## Phosphosite changes in human BE(2)-C neuroblastoma cells after 24 h vincristine

BE(2)-C, a MYCN-amplified human neuroblastoma line, was treated for 24 hours with vincristine at its IC50 or with vehicle, and TiO2-enriched phosphopeptides were compared. Vincristine is a vinca alkaloid used in neuroblastoma chemotherapy. It binds tubulin and blocks microtubule assembly, which holds cells in mitosis.

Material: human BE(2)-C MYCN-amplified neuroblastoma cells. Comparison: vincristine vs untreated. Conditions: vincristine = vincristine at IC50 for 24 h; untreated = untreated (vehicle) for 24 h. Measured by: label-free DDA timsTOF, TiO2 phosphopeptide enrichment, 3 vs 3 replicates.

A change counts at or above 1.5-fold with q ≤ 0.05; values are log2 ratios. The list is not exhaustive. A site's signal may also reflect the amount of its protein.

Of 1377 phosphorylation sites compared, 100 were higher and 33 lower in “vincristine” than in “untreated”.

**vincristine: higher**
• TTLL12 T20, Tubulin--tyrosine ligase-like protein 12 [Q14166] — +4.1, 2/2 agree
• EIF3E S399, Eukaryotic translation initiation factor 3 subunit E [P60228] — +3.5, 3/3 agree
• NUP133 S50, Nuclear pore complex protein Nup133 [Q8WUM0] — +3.2, 3/3 agree
• MAP1B T3, Microtubule-associated protein 1B [P46821] — +3.0, 3/3 agree
• HMGA1 S36, High mobility group protein HMG-I/HMG-Y [P17096] — +3.0, 3/3 agree
• MKI67 S2223, Proliferation marker protein Ki-67 [P46013] — +3.0, 3/3 agree
• TERF2IP S154, Telomeric repeat-binding factor 2-interacting protein 1 [Q9NYB0] — +3.0, 3/3 agree
• LMNB2 T34, Lamin-B2 [Q03252] — +2.7, 3/3 agree
• LMNB1 T20, Lamin-B1 [P20700] — +2.6, 3/3 agree
• KPNA2 S62, Importin subunit alpha-1 [P52292] — +2.6, 3/3 agree
• LMNB2 S37, Lamin-B2 [Q03252] — +2.5, 3/3 agree
• CBX3 S176, Chromobox protein homolog 3 [Q13185] — +2.5, 3/3 agree
• LMNB1 S23, Lamin-B1 [P20700] — +2.5, 3/3 agree
• MKI67 T2231, Proliferation marker protein Ki-67 [P46013] — +2.4, 3/3 agree
• NUP133 S45, Nuclear pore complex protein Nup133 [Q8WUM0] — +2.4, 3/3 agree
• RPLP2 S16, Large ribosomal subunit protein P2 [P05387] — +2.4, 3/3 agree
• PEX19 S54, Peroxisomal biogenesis factor 19 [P40855] — +2.3, 3/3 agree
• NPM1 S260, Nucleophosmin [P06748] — +2.3, 3/3 agree
• EEF1D S119, Elongation factor 1-delta [P29692] — +2.3, 3/3 agree
• HMGA1 T53, High mobility group protein HMG-I/HMG-Y [P17096] — +2.3, 3/3 agree
• ZNF428 S99, Zinc finger protein 428 [Q96B54] — +2.3, 3/3 agree
• SNRPA1 S178, U2 small nuclear ribonucleoprotein A' [P09661] — +2.2, 3/3 agree
• SARM1 S54, NAD(+) hydrolase SARM1 [Q6SZW1] — +2.1, 2/2 agree
• YY1 T348, Transcriptional repressor protein YY1 [P25490] — +2.1, 3/3 agree
• HSPD1 S70, 60 kDa heat shock protein, mitochondrial [P10809] — +2.1, 3/3 agree
• ITPK1 S396, Inositol-tetrakisphosphate 1-kinase [Q13572] — +2.1, 3/3 agree
• KHSRP S480, Far upstream element-binding protein 2 [Q92945] — +2.0, 3/3 agree
• SCRIB S1140, Protein scribble homolog [Q14160] — +2.0, 3/3 agree
• NPM1 S243, Nucleophosmin [P06748] — +2.0, 3/3 agree
• TOP1 S2, DNA topoisomerase 1 [P11387] — +2.0, 3/3 agree
• STUB1 S23, E3 ubiquitin-protein ligase CHIP [Q9UNE7] — +2.0, 3/3 agree
• TK1 S231, Thymidine kinase, cytosolic [P04183] — +2.0, 3/3 agree
• IARS1 S1047, Isoleucine--tRNA ligase, cytoplasmic [P41252] — +2.0, 3/3 agree
• STMN2 S62, Stathmin-2 [Q93045] — +1.9, 3/3 agree
• AKAP12 S1395, A-kinase anchor protein 12 [Q02952] — +1.9, 3/3 agree
• KHSRP S181, Far upstream element-binding protein 2 [Q92945] — +1.9, 3/3 agree
• RAB8A S185, Ras-related protein Rab-8A [P61006] — +1.8, 3/3 agree
• STMN1 S25, Stathmin [P16949] — +1.8, 3/3 agree
• DPYSL5 T514, Dihydropyrimidinase-related protein 5 [Q9BPU6] — +1.8, 3/3 agree
• RTF1 S697, RNA polymerase-associated protein RTF1 homolog [Q92541] — +1.8, 3/3 agree
• TOP1 S10, DNA topoisomerase 1 [P11387] — +1.7, 3/3 agree
• ARPC5L S64, Actin-related protein 2/3 complex subunit 5-like protein [Q9BPX5] — +1.7, 3/3 agree
• ZNF3 T223, Zinc finger protein 3 [P17036] — +1.7, 3/3 agree
• RBM4 S86, RNA-binding protein 4 [Q9BWF3] — +1.7, 3/3 agree
• NONO T450, Non-POU domain-containing octamer-binding protein [Q15233] — +1.7, 3/3 agree
• HNRNPA2B1 Y336, Heterogeneous nuclear ribonucleoproteins A2/B1 [P22626] — +1.6, 3/3 agree
• MKI67 S1815, Proliferation marker protein Ki-67 [P46013] — +1.6, 3/3 agree
• DKC1 S21, H/ACA ribonucleoprotein complex subunit DKC1 [O60832] — +1.6, 3/3 agree
• DIS3L2 S31, DIS3-like exonuclease 2 [Q8IYB7] — +1.6, 3/3 agree
• WDR43 S431, WD repeat-containing protein 43 [Q15061] — +1.6, 3/3 agree
• DPYSL5 T509, Dihydropyrimidinase-related protein 5 [Q9BPU6] — +1.6, 3/3 agree
• TUBA1B S48, Tubulin alpha-1B chain [P68363] — +1.5, 3/3 agree
• PHOX2B S75, Paired mesoderm homeobox protein 2B [Q99453] — +1.5, 3/3 agree
• NPM1 S254, Nucleophosmin [P06748] — +1.5, 3/3 agree
• NCL T121, Nucleolin [P19338] — +1.5, 3/3 agree
• LMNB2 S407, Lamin-B2 [Q03252] — +1.5, 3/3 agree
• HNRNPA2B1 S341, Heterogeneous nuclear ribonucleoproteins A2/B1 [P22626] — +1.5, 3/3 agree
• H1-3 T18, Histone H1.3 [P16402] — +1.5, 3/3 agree
• STMN1 S63, Stathmin [P16949] — +1.5, 3/3 agree
• CKAP4 S17, Cytoskeleton-associated protein 4 [Q07065] — +1.4, 3/3 agree
• SRRM2 S2067, Serine/arginine repetitive matrix protein 2 [Q9UQ35] — +1.4, 3/3 agree
• PHOX2B S76, Paired mesoderm homeobox protein 2B [Q99453] — +1.4, 3/3 agree
• KIF4A S1225, Chromosome-associated kinesin KIF4A [O95239] — +1.4, 3/3 agree
• MAP1B S25, Microtubule-associated protein 1B [P46821] — +1.4, 3/3 agree
• VDAC1 S104, Non-selective voltage-gated ion channel VDAC1 [P21796] — +1.4, 3/3 agree
• PLK1 T210, Serine/threonine-protein kinase PLK1 [P53350] — +1.4, 3/3 agree
• LMNB2 S405, Lamin-B2 [Q03252] — +1.4, 3/3 agree
• YWHAQ S230, 14-3-3 protein theta [P27348] — +1.4, 3/3 agree
• SSB S92, Lupus La protein [P05455] — +1.4, 3/3 agree
• MCM2 S381, DNA replication licensing factor MCM2 [P49736] — +1.4, 3/3 agree
• ANP32A T15, Acidic leucine-rich nuclear phosphoprotein 32 family member A [P39687] — +1.4, 3/3 agree
• NCL T113, Nucleolin [P19338] — +1.3, 3/3 agree
• ZC3H11A S132, Zinc finger CCCH domain-containing protein 11A [O75152] — +1.3, 3/3 agree
• YTHDF1 S348, YTH domain-containing family protein 1 [Q9BYJ9] — +1.3, 3/3 agree
• NUP88 S49, Nuclear pore complex protein Nup88 [Q99567] — +1.3, 3/3 agree
• LAMTOR1 S27, Ragulator complex protein LAMTOR1 [Q6IAA8] — +1.3, 2/2 agree
• LMNB2 S422, Lamin-B2 [Q03252] — +1.3, 3/3 agree
• WDR75 T798, WD repeat-containing protein 75 [Q8IWA0] — +1.3, 2/2 agree
• HNRNPA2B1 S344, Heterogeneous nuclear ribonucleoproteins A2/B1 [P22626] — +1.3, 3/3 agree
• RANBP2 S1443, E3 SUMO-protein ligase RanBP2 [P49792] — +1.2, 3/3 agree
• CENPF S3054, Centromere protein F [P49454] — +1.2, 3/3 agree
• MMTAG2 S217, Multiple myeloma tumor-associated protein 2 [Q9BU76] — +1.2, 2/2 agree
• ZC2HC1A S292, Zinc finger C2HC domain-containing protein 1A [Q96GY0] — +1.2, 3/3 agree
• NPM1 S195, Nucleophosmin [P06748] — +1.1, 3/3 agree
• ARID2 S689, AT-rich interactive domain-containing protein 2 [Q68CP9] — +1.1, 3/3 agree
• TMPO S222, Lamina-associated polypeptide 2, isoforms beta/gamma [P42167] — +1.1, 3/3 agree
• FKBP3 S152, Peptidyl-prolyl cis-trans isomerase FKBP3 [Q00688] — +1.1, 3/3 agree
• USP15 S242, Ubiquitin carboxyl-terminal hydrolase 15 [Q9Y4E8] — +1.1, 3/3 agree
• ARMCX3 S110, Armadillo repeat-containing X-linked protein 3 [Q9UH62] — +1.0, 3/3 agree
• GATAD2B S486, Transcriptional repressor p66-beta [Q8WXI9] — +1.0, 3/3 agree
• HADHA S756, Trifunctional enzyme subunit alpha, mitochondrial [P40939] — +1.0, 3/3 agree
• IRF2BPL S69, Probable E3 ubiquitin-protein ligase IRF2BPL [Q9H1B7] — +1.0, 3/3 agree
• GTPBP1 S580, GTP-binding protein 1 [O00178] — +1.0, 3/3 agree
• EMD S171, Emerin [P50402] — +0.9, 3/3 agree
• SLC16A1 S498, Monocarboxylate transporter 1 [P53985] — +0.9, 3/3 agree
• TMPO S351, Lamina-associated polypeptide 2, isoform alpha [P42166] — +0.9, 3/3 agree
• HNRNPA2B1 S259, Heterogeneous nuclear ribonucleoproteins A2/B1 [P22626] — +0.9, 3/3 agree
• RNPEP S3, Aminopeptidase B [Q9H4A4] — +0.9, 3/3 agree
• ZMYM2 S303, Zinc finger MYM-type protein 2 [Q9UBW7] — +0.9, 3/3 agree
• RNPEP S7, Aminopeptidase B [Q9H4A4] — +0.8, 3/3 agree

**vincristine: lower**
• LARP1 S521, La-related protein 1 [Q6PKG0] — -2.2, 2/2 agree
• CCDC86 S69, Coiled-coil domain-containing protein 86 [Q9H6F5] — -2.1, 3/3 agree
• MAP1B S2211, Microtubule-associated protein 1B [P46821] — -1.9, 3/3 agree
• SCAF1 S498, Splicing factor, arginine/serine-rich 19 [Q9H7N4] — -1.7, 3/3 agree
• GTPBP1 S24, GTP-binding protein 1 [O00178] — -1.7, 3/3 agree
• CCDC86 S58, Coiled-coil domain-containing protein 86 [Q9H6F5] — -1.6, 3/3 agree
• CCDC86 S91, Coiled-coil domain-containing protein 86 [Q9H6F5] — -1.6, 3/3 agree
• ATG2B S1579, Autophagy-related protein 2 homolog B [Q96BY7] — -1.6, 3/3 agree
• RPS6 S240, Small ribosomal subunit protein eS6 [P62753] — -1.5, 3/3 agree
• DTL S485, Denticleless protein homolog [Q9NZJ0] — -1.5, 2/2 agree
• SLC16A1 S467, Monocarboxylate transporter 1 [P53985] — -1.5, 3/3 agree
• FOXK1 S223, Forkhead box protein K1 [P85037] — -1.4, 3/3 agree
• PRRC2B S480, Protein PRRC2B [Q5JSZ5] — -1.3, 3/3 agree
• RAD18 S99, E3 ubiquitin-protein ligase RAD18 [Q9NS91] — -1.3, 3/3 agree
• CDC42EP4 S118, Cdc42 effector protein 4 [Q9H3Q1] — -1.3, 3/3 agree
• SRRM2 S534 and/or S536, Serine/arginine repetitive matrix protein 2 [Q9UQ35] — -1.3, 3/3 agree
• SRRM2 S1008, Serine/arginine repetitive matrix protein 2 [Q9UQ35] — -1.2, 3/3 agree
• MED19 S226, Mediator of RNA polymerase II transcription subunit 19 [A0JLT2] — -1.1, 3/3 agree
• BRD3 S263, Bromodomain-containing protein 3 [Q15059] — -1.1, 3/3 agree
• ATG2B S1583, Autophagy-related protein 2 homolog B [Q96BY7] — -1.1, 3/3 agree
• GTF3C2 S893, General transcription factor 3C polypeptide 2 [Q8WUA4] — -1.1, 3/3 agree
• SCRIB S1448, Protein scribble homolog [Q14160] — -1.1, 3/3 agree
• ATAD2 S327, ATPase family AAA domain-containing protein 2 [Q6PL18] — -1.0, 3/3 agree
• UNG S23, Uracil-DNA glycosylase [P13051] — -1.0, 3/3 agree
• YBX1 S165, Y-box-binding protein 1 [P67809] — -1.0, 3/3 agree
• STK10 S438, Serine/threonine-protein kinase 10 [O94804] — -0.9, 3/3 agree
• PCNP S147, PEST proteolytic signal-containing nuclear protein [Q8WW12] — -0.9, 3/3 agree
• SDC2 S187, Syndecan-2 [P34741] — -0.9, 2/2 agree
• CAD S1859, Multifunctional protein CAD [P27708] — -0.8, 3/3 agree
• CDC42EP4 S138, Cdc42 effector protein 4 [Q9H3Q1] — -0.8, 3/3 agree
• SLC38A1 S52, Sodium-coupled neutral amino acid symporter 1 [Q9H2H9] — -0.8, 3/3 agree
• CRACD S873, Capping protein-inhibiting regulator of actin dynamics [Q6ZU35] — -0.7, 3/3 agree
• NOC2L S49, Nucleolar complex protein 2 homolog [Q9Y3T9] — -0.7, 3/3 agree

The increases are dominated by sites typical of mitotic cells: N-terminal sites on lamins B1 and B2, Ki-67, NUP133, HMGA1 and nucleophosmin. This fits an accumulation of cells arrested in mitosis more than a direct drug effect on each protein. Phosphorylation of the neuroblastoma lineage factor PHOX2B at S76 also rises.